# XP_020955891.1, protein DEK, Sus scrofa

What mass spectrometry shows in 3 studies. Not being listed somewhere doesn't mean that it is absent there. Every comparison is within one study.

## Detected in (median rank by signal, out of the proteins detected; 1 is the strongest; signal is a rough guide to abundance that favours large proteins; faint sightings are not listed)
muscle satellite cells; #330 of 2700 (1 study)
heart; #930 of 1700 (1 study)
skeletal muscle; #1300 of 2100 (1 study)

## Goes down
satellite cells isolated from skeletal muscle of 3-day-old pigs and expanded in culture | differentiated vs proliferating, DMD | 1.7x (n=4)